RNA and export factor binding protein, putative (PF3D7_0615700) in Plasmodium falciparum

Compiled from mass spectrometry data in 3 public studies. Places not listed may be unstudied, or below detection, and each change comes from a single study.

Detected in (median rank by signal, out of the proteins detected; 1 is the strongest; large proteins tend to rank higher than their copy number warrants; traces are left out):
gametocytes: no. 2200 of 4300 (1 study)
asexual blood stage (Plasmodium falciparum with Homo sapiens): no. 2800 of 5900 (1 study)
cultured cells: no. 2600 of 3800 (2 studies, 2300 to 2800)